**Proteins in post-mortem trigeminal ganglia from lean human body donors (1 to 253 of 2283)**

Trigeminal ganglia were dissected post-mortem from body donors with a body mass index below 25 and fixed, and several small regions of interest were sampled from each ganglion for proteomic profiling. The trigeminal ganglion holds the cell bodies of the sensory neurons that serve the face. These neurons sit among satellite glia, myelinating Schwann cells and a connective-tissue capsule. The samples served as the lean reference in a study of how obesity affects this ganglion.

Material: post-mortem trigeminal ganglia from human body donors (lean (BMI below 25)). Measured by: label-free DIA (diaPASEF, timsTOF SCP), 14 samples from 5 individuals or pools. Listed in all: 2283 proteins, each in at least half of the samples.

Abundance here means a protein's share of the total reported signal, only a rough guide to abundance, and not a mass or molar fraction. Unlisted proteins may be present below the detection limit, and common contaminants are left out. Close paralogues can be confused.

1. ALB (Albumin)  6.1%
2. HBB (Hemoglobin subunit beta)  4.2%
3. HBA1 (Hemoglobin subunit alpha)  4.2%
4. H2AX (Histone H2AX)  2.5%
5. MPZ (Myelin protein P0)  1.7%
6. UBB/UBC/RPS27A/… (Polyubiquitin-B)  1.7%
7. H2BC1 (Histone H2B type 1-A)  1.6%
8. VIM (Vimentin)  1.6%
9. COL1A2 (Collagen alpha-2(I) chain)  1.6%
10. ANXA5 (Annexin A5)  1.5%
11. H4C1 (Histone H4)  1.3%
12. MBP (Myelin basic protein)  1.3%
13. TUBA1A (Tubulin alpha-1A chain)  1.1%
14. PPIA (Peptidyl-prolyl cis-trans isomerase A)  1%
15. PMP2 (Myelin P2 protein)  1%
16. ACTBL2 (Beta-actin-like protein 2)  0.98%
17. PRX (Periaxin)  0.98%
18. H2BC11/H2BC17/H2BC3/… (Histone H2B type 1-J)  0.91%
19. ACTB/ACTG1 (Actin, cytoplasmic 1)  0.9%
20. TF (Serotransferrin)  0.83%
21. COL1A1 (Collagen alpha-1(I) chain)  0.77%
22. H3-7 (Histone H3-7)  0.71%
23. TUBB3 (Tubulin beta-3 chain)  0.7%
24. NEFL (Neurofilament light polypeptide)  0.68%
25. HBD (Hemoglobin subunit delta)  0.66%
26. COL3A1 (Collagen alpha-1(III) chain)  0.64%
27. LUM (Lumican)  0.63%
28. TPM1 (Tropomyosin alpha-1 chain)  0.62%
29. TUBB (Tubulin beta chain)  0.62%
30. ANXA2 (Annexin A2)  0.61%
31. IGHG1 (Immunoglobulin heavy constant gamma 1)  0.58%
32. S100B (Protein S100-B)  0.49%
33. BGN (Biglycan)  0.48%
34. TPM2 (Tropomyosin beta chain)  0.48%
35. LAMC1 (Laminin subunit gamma-1)  0.47%
36. GSN (Gelsolin)  0.45%
37. OGN (Mimecan)  0.44%
38. NEFM (Neurofilament medium polypeptide)  0.44%
39. ENO1 (Alpha-enolase)  0.44%
40. H1-2 (Histone H1.2)  0.43%
41. TUBA4A (Tubulin alpha-4A chain)  0.42%
42. VTN (Vitronectin)  0.41%
43. IGKC (Immunoglobulin kappa constant)  0.4%
44. AHNAK (Neuroblast differentiation-associated protein AHNAK)  0.4%
45. SLC2A1 (Solute carrier family 2, facilitated glucose transporter member 1)  0.37%
46. PRPH (Peripherin)  0.37%
47. IGHA1 (Immunoglobulin heavy constant alpha 1)  0.36%
48. COL6A3 (Collagen alpha-3(VI) chain)  0.36%
49. LYZ (Lysozyme C)  0.34%
50. PEBP1 (Phosphatidylethanolamine-binding protein 1)  0.33%
51. TUBB4A (Tubulin beta-4A chain)  0.32%
52. DCN (Decorin)  0.32%
53. YWHAE (14-3-3 protein epsilon)  0.32%
54. ATP5F1A (ATP synthase F(1) complex subunit alpha, mitochondrial)  0.31%
55. TUBB2A (Tubulin beta-2A chain)  0.31%
56. CRYAB (Alpha-crystallin B chain)  0.3%
57. PRDX2 (Peroxiredoxin-2)  0.29%
58. PRDX6 (Peroxiredoxin-6)  0.29%
59. NID1 (Nidogen-1)  0.28%
60. S100A6 (Protein S100-A6)  0.28%
61. PRELP (Prolargin)  0.28%
62. PRDX1 (Peroxiredoxin-1)  0.27%
63. GAPDH (Glyceraldehyde-3-phosphate dehydrogenase)  0.27%
64. IGKV3D-20 (Immunoglobulin kappa variable 3D-20)  0.26%
65. TXN (Thioredoxin)  0.26%
66. SERPINA1 (Alpha-1-antitrypsin)  0.26%
67. COL6A1 (Collagen alpha-1(VI) chain)  0.26%
68. TRAP1 (Heat shock protein 75 kDa, mitochondrial)  0.25%
69. SERPINC1 (Antithrombin-III)  0.24%
70. ORM1 (Alpha-1-acid glycoprotein 1)  0.24%
71. LMNA (Prelamin-A/C)  0.23%
72. LGALS1 (Galectin-1)  0.23%
73. LAMB2 (Laminin subunit beta-2)  0.23%
74. IGHG4 (Immunoglobulin heavy constant gamma 4)  0.23%
75. HSPA8 (Heat shock cognate 71 kDa protein)  0.23%
76. ANXA6 (Annexin A6)  0.23%
77. FN1 (Fibronectin)  0.23%
78. ATP5F1B (ATP synthase F(1) complex subunit beta, mitochondrial)  0.22%
79. FGA (Fibrinogen alpha chain)  0.21%
80. EEF1A2 (Elongation factor 1-alpha 2)  0.21%
81. PKM (Pyruvate kinase PKM)  0.21%
82. DPYSL2 (Dihydropyrimidinase-related protein 2)  0.2%
83. PLEC (Plectin)  0.2%
84. COL6A2 (Collagen alpha-2(VI) chain)  0.2%
85. C3 (Complement C3)  0.2%
86. HSPG2 (Basement membrane-specific heparan sulfate proteoglycan core protein)  0.19%
87. CTSD (Cathepsin D)  0.19%
88. NEFH (Neurofilament heavy polypeptide)  0.18%
89. SOD1 (Superoxide dismutase [Cu-Zn])  0.18%
90. MSN (Moesin)  0.18%
91. HP (Haptoglobin)  0.18%
92. IGLC3 (Immunoglobulin lambda constant 3)  0.18%
93. SERPINA3 (Alpha-1-antichymotrypsin)  0.18%
94. POTEE (POTE ankyrin domain family member E)  0.18%
95. APOA1 (Apolipoprotein A-I)  0.18%
96. AMBP (Protein AMBP)  0.17%
97. MYH9 (Myosin-9)  0.17%
98. TPM3 (Tropomyosin alpha-3 chain)  0.17%
99. TGFBI (Transforming growth factor-beta-induced protein ig-h3)  0.17%
100. SPTAN1 (Spectrin alpha chain, non-erythrocytic 1)  0.17%
101. ALDH1A1 (Aldehyde dehydrogenase 1A1)  0.17%
102. COL4A2 (Collagen alpha-2(IV) chain)  0.16%
103. CNP (2',3'-cyclic-nucleotide 3'-phosphodiesterase)  0.16%
104. H2AC4/H2AC25/H2AC6 (Histone H2A type 1-B/E)  0.16%
105. A2M (Alpha-2-macroglobulin)  0.16%
106. VAT1 (Synaptic vesicle membrane protein VAT-1 homolog)  0.16%
107. H2AZ1/H2AZ2 (Histone H2A.Z)  0.16%
108. PARK7 (Parkinson disease protein 7)  0.16%
109. IGHG2 (Immunoglobulin heavy constant gamma 2)  0.16%
110. FTH1 (Ferritin heavy chain)  0.15%
111. HNRNPA2B1 (Heterogeneous nuclear ribonucleoproteins A2/B1)  0.15%
112. DCTN2 (Dynactin subunit 2)  0.15%
113. CLU (Clusterin)  0.15%
114. DPT (Dermatopontin)  0.15%
115. PRDX4 (Peroxiredoxin-4)  0.14%
116. FBN1 (Fibrillin-1)  0.14%
117. LAMB1 (Laminin subunit beta-1)  0.14%
118. APOD (Apolipoprotein D)  0.13%
119. HPX (Hemopexin)  0.13%
120. SPTBN1 (Spectrin beta chain, non-erythrocytic 1)  0.13%
121. ANXA1 (Annexin A1)  0.13%
122. TUBB4B (Tubulin beta-4B chain)  0.12%
123. ARHGDIA (Rho GDP-dissociation inhibitor 1)  0.12%
124. FTL (Ferritin light chain)  0.12%
125. FLNB (Filamin-B)  0.12%
126. SOD3 (Extracellular superoxide dismutase [Cu-Zn])  0.12%
127. TAGLN (Transgelin)  0.12%
128. S100A10 (Protein S100-A10)  0.12%
129. EHD2 (EH domain-containing protein 2)  0.12%
130. CTSG (Cathepsin G)  0.11%
131. APCS (Serum amyloid P-component)  0.11%
132. MAG (Myelin-associated glycoprotein)  0.11%
133. COL18A1 (Collagen alpha-1(XVIII) chain)  0.11%
134. HSPA6 (Heat shock 70 kDa protein 6)  0.11%
135. CSRP1 (Cysteine and glycine-rich protein 1)  0.11%
136. PGK1 (Phosphoglycerate kinase 1)  0.11%
137. FGB (Fibrinogen beta chain)  0.1%
138. COL28A1 (Collagen alpha-1(XXVIII) chain)  0.1%
139. TUBB6 (Tubulin beta-6 chain)  0.1%
140. MT-CO2 (Cytochrome c oxidase subunit 2)  0.1%
141. COL14A1 (Collagen alpha-1(XIV) chain)  0.1%
142. PLP1 (Myelin proteolipid protein)  0.1%
143. HSP90AA1 (Heat shock protein HSP 90-alpha)  0.099%
144. CPNE6 (Copine-6)  0.099%
145. IGKV2-28/IGKV2D-28 (Immunoglobulin kappa variable 2-28)  0.098%
146. HSPE1 (10 kDa heat shock protein, mitochondrial)  0.097%
147. ACTN4 (Alpha-actinin-4)  0.097%
148. CP (Ceruloplasmin)  0.096%
149. HSPA1L (Heat shock 70 kDa protein 1-like)  0.095%
150. ANXA4 (Annexin A4)  0.095%
151. C5 (Complement C5)  0.095%
152. CD9 (CD9 antigen)  0.094%, seen in 13 of 14
153. AKR1A1 (Aldo-keto reductase family 1 member A1)  0.094%
154. CAT (Catalase)  0.093%
155. MYL6B (Myosin light chain 6B)  0.093%
156. HSPB1 (Heat shock protein beta-1)  0.092%
157. THBS1 (Thrombospondin-1)  0.092%
158. H1-1 (Histone H1.1)  0.091%
159. PLLP (Plasmolipin)  0.091%
160. GNA13 (Guanine nucleotide-binding protein subunit alpha-13)  0.089%
161. CBR1 (Carbonyl reductase [NADPH] 1)  0.088%
162. CALM1/CALM2/CALM3 (Calmodulin-1)  0.088%
163. GDI1 (Rab GDP dissociation inhibitor alpha)  0.087%
164. LAMA2 (Laminin subunit alpha-2)  0.087%
165. COL21A1 (Collagen alpha-1(XXI) chain)  0.086%
166. IGHM (Immunoglobulin heavy constant mu)  0.086%
167. CAVIN1 (Caveolae-associated protein 1)  0.085%
168. C4A (Complement C4-A)  0.082%
169. PFN1 (Profilin-1)  0.082%
170. EPB41L2 (Band 4.1-like protein 2)  0.081%
171. FABP3 (Fatty acid-binding protein, heart)  0.081%
172. CYB5R3 (NADH-cytochrome b5 reductase 3)  0.08%
173. GSTP1 (Glutathione S-transferase P)  0.08%
174. HSP90AB1 (Heat shock protein HSP 90-beta)  0.08%
175. BCKDHA (2-oxoisovalerate dehydrogenase subunit alpha, mitochondrial)  0.08%, seen in 12 of 14
176. ALDOA (Fructose-bisphosphate aldolase A)  0.079%
177. PRDX5 (Peroxiredoxin-5, mitochondrial)  0.079%
178. CALD1 (Caldesmon)  0.079%
179. PRDX3 (Thioredoxin-dependent peroxide reductase, mitochondrial)  0.079%
180. UCHL1 (Ubiquitin carboxyl-terminal hydrolase isozyme L1)  0.078%
181. ANXA3 (Annexin A3)  0.078%
182. CADM4 (Cell adhesion molecule 4)  0.077%, seen in 13 of 14
183. BCAS1 (Breast carcinoma-amplified sequence 1)  0.077%
184. CNDP2 (Cytosolic non-specific dipeptidase)  0.076%
185. LAMA4 (Laminin subunit alpha-4)  0.076%
186. RPS28 (Small ribosomal subunit protein eS28)  0.075%
187. IGLV3-9 (Immunoglobulin lambda variable 3-9)  0.074%
188. RAB10 (Ras-related protein Rab-10)  0.074%
189. GFAP (Glial fibrillary acidic protein)  0.074%, seen in 13 of 14
190. CYB5A (Cytochrome b5)  0.074%
191. HRG (Histidine-rich glycoprotein)  0.074%
192. NID2 (Nidogen-2)  0.074%
193. ITGB4 (Integrin beta-4)  0.074%
194. HSPA12A (Heat shock 70 kDa protein 12A)  0.072%
195. HSPA1A/HSPA1B (Heat shock 70 kDa protein 1A)  0.072%
196. LDHB (L-lactate dehydrogenase B chain)  0.072%
197. NEDD8 (Ubiquitin-like protein NEDD8)  0.072%
198. H1-0 (Histone H1.0)  0.072%
199. CSE1L (Exportin-2)  0.071%
200. COL4A1 (Collagen alpha-1(IV) chain)  0.071%
201. ARF4 (ADP-ribosylation factor 4)  0.07%
202. EIF4A2 (Eukaryotic initiation factor 4A-II)  0.07%
203. RALB (Ras-related protein Ral-B)  0.069%
204. YWHAZ (14-3-3 protein zeta/delta)  0.069%
205. PDIA3 (Protein disulfide-isomerase A3)  0.069%
206. GOT2 (Aspartate aminotransferase, mitochondrial)  0.068%
207. KCTD12 (BTB/POZ domain-containing protein KCTD12)  0.068%
208. VCL (Vinculin)  0.068%
209. GSTM3 (Glutathione S-transferase Mu 3)  0.067%
210. FLNA (Filamin-A)  0.067%
211. MYL6 (Myosin light polypeptide 6)  0.067%
212. DDAH2 (Putative hydrolase DDAH2)  0.066%
213. OLFML3 (Olfactomedin-like protein 3)  0.066%
214. CA1 (Carbonic anhydrase 1)  0.066%
215. MAP1B (Microtubule-associated protein 1B)  0.066%
216. H3C1/H3-3A/H3-4/… (Histone H3.1)  0.066%
217. ACTN2 (Alpha-actinin-2)  0.065%
218. MYO1C (Unconventional myosin-Ic)  0.065%
219. ADH1B (All-trans-retinol dehydrogenase [NAD(+)] ADH1B)  0.065%
220. LDHA (L-lactate dehydrogenase A chain)  0.064%
221. FLNC (Filamin-C)  0.064%
222. HNRNPA1 (Heterogeneous nuclear ribonucleoprotein A1)  0.063%
223. GC (Vitamin D-binding protein)  0.063%
224. HSP90B1 (Endoplasmin)  0.063%
225. VCP (Transitional endoplasmic reticulum ATPase)  0.063%
226. ALDH6A1 (Methylmalonate-semialdehyde/malonate-semialdehyde dehydrogenase [acylating], mitochondrial)  0.063%
227. DAG1 (Dystroglycan 1)  0.061%
228. SERPING1 (Plasma protease C1 inhibitor)  0.06%
229. CAP1 (Adenylyl cyclase-associated protein 1)  0.059%
230. CKB (Creatine kinase B-type)  0.059%
231. IDH2 (Isocitrate dehydrogenase [NADP], mitochondrial)  0.058%
232. AKR1C3 (Aldo-keto reductase family 1 member C3)  0.058%
233. RPL27A (Large ribosomal subunit protein uL15)  0.058%
234. ENO2 (Gamma-enolase)  0.058%
235. TPI1 (Triosephosphate isomerase)  0.058%
236. C9 (Complement component C9)  0.057%
237. FBLN1 (Fibulin-1)  0.057%
238. AKR1B1 (Aldo-keto reductase family 1 member B1)  0.057%
239. ATP1A1 (Sodium/potassium-transporting ATPase subunit alpha-1)  0.056%
240. MDH2 (Malate dehydrogenase, mitochondrial)  0.055%
241. TKT (Transketolase)  0.055%
242. BCAM (Basal cell adhesion molecule)  0.055%
243. PTGDS (Prostaglandin-H2 D-isomerase)  0.055%
244. B2M (Beta-2-microglobulin)  0.055%
245. HSPA2 (Heat shock-related 70 kDa protein 2)  0.054%
246. LGALS3 (Galectin-3)  0.054%
247. FGG (Fibrinogen gamma chain)  0.054%
248. IGLV1-47 (Immunoglobulin lambda variable 1-47)  0.053%
249. ORM2 (Alpha-1-acid glycoprotein 2)  0.053%
250. RAC1 (Ras-related C3 botulinum toxin substrate 1)  0.053%
251. EEF1A1/EEF1A1P5 (Elongation factor 1-alpha 1)  0.052%
252. MYL12B/MYL12A (Myosin regulatory light chain 12B)  0.052%
253. YWHAG (14-3-3 protein gamma)  0.052%

Peripheral myelin proteins rank high, including myelin protein P0, myelin basic protein, myelin P2 protein and periaxin. Neuronal markers such as neurofilament light and medium chains, peripherin and beta-III tubulin are present but at lower shares, and collagens and small proteoglycans such as lumican and biglycan from the connective sheath are also abundant. Albumin, haemoglobin chains and immunoglobulins, which come from blood, are among the most abundant proteins, so the profile reflects mixed ganglion tissue and not neurons alone. Values are shares of total signal, not absolute amounts, and the replicates are several regions sampled from 5 individuals, not independent donors.